# Unconventional myosin-XVIIIa (Myo18a) in Rattus norvegicus

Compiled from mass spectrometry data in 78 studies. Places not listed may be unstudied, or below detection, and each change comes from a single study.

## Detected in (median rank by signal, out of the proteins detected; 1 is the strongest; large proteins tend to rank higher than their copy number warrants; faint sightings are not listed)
* biotube graft: rank 140 of 1600 (1 study)
* lateral septum: rank 280 of 3800 (1 study)
* medial prefrontal cortex: rank 370 of 4500 (1 study)
* primitive heart tube: rank 520 of 7100 (1 study)
* cortical neurons: rank 510 of 4700 (1 study)
* neurointermediate lobe of pituitary: rank 820 of 7400 (2 studies, 680 to 960)
* heart ventricle: rank 460 of 2100 (1 study)
* nucleus accumbens: rank 830 of 5900 (2 studies, 540 to 1100)
* left atrium: rank 960 of 5600 (1 study)
* hippocampus: rank 840 of 4200 (10 studies, middle half 440 to 1100)
* right atrium: rank 1000 of 5700 (1 study)
* medial amygdala: rank 930 of 4500 (1 study)
* spinal cord: rank 1100 of 6200 (3 studies, 590 to 1400)
* right ventricle: rank 1100 of 5300 (1 study)
* left ventricle: rank 1100 of 5400 (1 study)
* neocortex: rank 890 of 3300 (1 study)
* skeletal muscle: rank 1000 of 3400 (1 study)
* heart: rank 1100 of 4200 (9 studies, middle half 940 to 1600)
* cardiomyocytes: rank 1300 of 4700 (2 studies, 390 to 2100)
* trigeminal ganglion: rank 1300 of 4800 (1 study)
* cerebral cortex: rank 1200 of 3900 (1 study)
* atrial cardiomyocytes: rank 1300 of 4400 (1 study)
* glomerulus: rank 1500 of 6200 (1 study)
* frontal cortex: rank 1500 of 5800 (2 studies, 430 to 2500)
* blood: rank 730 of 1400 (1 study)
* NR8383 cells: rank 1600 of 6000 (1 study)
* cerebellar white matter: rank 1400 of 4900 (1 study)
* oligodendrocyte precursor cells: rank 1200 of 3400 (1 study)
* INS-1 cells: rank 1500 of 5000 (1 study)
* brain: rank 1300 of 3600 (4 studies, 770 to 1800)
* cerebellum molecular layer: rank 1500 of 5100 (1 study)
* kidney: rank 1700 of 6200 (4 studies, 1500 to 2300)
* heart primordium: rank 1900 of 7200 (1 study)
* lung: rank 2100 of 7600 (2 studies, 1600 to 2600)
* INS-1 832/13 cells: rank 1500 of 3200 (1 study)
* kidney tubules: rank 2000 of 5900 (1 study)
* R28 cells: rank 1700 of 4200 (1 study)
* PC12 cells: rank 1700 of 3900 (1 study)
* spinal dorsal horn: rank 1100 of 1700 (1 study)
* submandibular gland: rank 2000 of 4700 (1 study)
* heart left ventricle: rank 1700 of 3300 (4 studies, 760 to 1900)
* liver: rank 1800 of 3600 (8 studies, middle half 1700 to 2100)
* RCS cells: rank 1800 of 3400 (1 study)
* cardiomyocyte-neuron co-culture: rank 1700 of 2500 (1 study)
* prostate: rank 2300 of 3900 (1 study)
* astrocytes: rank 2400 of 3700 (1 study)
* bone marrow mesenchymal stromal cells: rank 3700 of 7300 (1 study)
* INS-1E cells: rank 5800 of 10000 (1 study)

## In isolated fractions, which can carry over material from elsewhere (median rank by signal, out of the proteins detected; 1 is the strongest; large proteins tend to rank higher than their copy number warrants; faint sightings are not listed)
* hippocampus, synaptoneurosomes: rank 290 of 3800 (1 study)
* frontal cortex, synaptosomes: rank 420 of 6700 (1 study)
* cultured neurons, membranes: rank 350 of 2300 (1 study)
* L6 myoblasts, membranes: rank 700 of 6200 (1 study)
* brain, synaptic vesicles: rank 820 of 3200 (1 study)
* INS-1E cells, nucleus: rank 2300 of 9300 (1 study)

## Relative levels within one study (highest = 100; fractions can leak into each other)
* skeletal muscle 100, lung 60, kidney 59, testis 8
* fractions of INS-1E cells: nucleus 100, cytoplasm 48, membranes 28, whole 17

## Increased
* membrane-enriched fraction of rat L6 myoblast cell line differentiated into myotubes | 3 days of differentiation vs undifferentiated myoblasts | 1.3x (n=3)
* membrane-enriched fraction of rat L6 myoblast cell line differentiated into myotubes | 7-day myotubes vs undifferentiated myoblasts | 1.3x (n=3)

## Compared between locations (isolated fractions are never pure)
* Rattus norvegicus INS-1E cells | cytoplasm vs total lysate | 2.1x higher (n=3)
* Rattus norvegicus INS-1E cells | nucleus vs total lysate | 5.6x higher (n=3)
* Rattus norvegicus | leg muscle vs kidney | 1.9x higher (n=4)
* Rattus norvegicus | testis vs kidney | 6.4x lower (n=4)

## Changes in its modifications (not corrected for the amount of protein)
* S1057 phosphorylation (D3ZFD0): differentiated rat L6 myotubes | DNP vs untreated | 7.2x higher (n=4)
* S1060 phosphorylation (D3ZFD0): differentiated rat L6 myotubes | DNP vs untreated | 7.2x higher (n=4)
* S2010 phosphorylation (D3ZFD0): differentiated rat L6 myotubes | hyperosmotic stress vs untreated | 2.4x lower (n=3)
* S72 phosphorylation (D3ZFD0): differentiated rat L6 myotubes | DNP vs untreated | 5.3x higher (n=4)
* S728 phosphorylation (D3ZFD0): differentiated rat L6 myotubes | hyperosmotic stress vs untreated | 1.7x lower (n=3)
* S83 phosphorylation (D3ZFD0): differentiated rat L6 myotubes | hyperosmotic stress vs untreated | 1.7x lower (n=3)
* T79 phosphorylation (D3ZFD0): differentiated rat L6 myotubes | DNP vs untreated | 1.7x higher (n=4)
* T79 phosphorylation (D3ZFD0): differentiated rat L6 myotubes | aripiprazole vs untreated | 2x higher (n=4)
* T79 phosphorylation (D3ZFD0): differentiated rat L6 myotubes | hyperosmotic stress vs untreated | 3.3x lower (n=3)